## casq2 (Calsequestrin) in Danio rerio

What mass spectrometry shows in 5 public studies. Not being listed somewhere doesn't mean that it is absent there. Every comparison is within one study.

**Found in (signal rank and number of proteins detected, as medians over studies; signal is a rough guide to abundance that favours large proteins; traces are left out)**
ventricle — #320 of 5000 (1 study)
atrium — #500 of 5300 (1 study)
larval trunk — #530 of 5700 (1 study)
heart — #510 of 1200 (1 study)
larva — #640 of 1300 (1 study)
eye — #1400 of 2700 (1 study)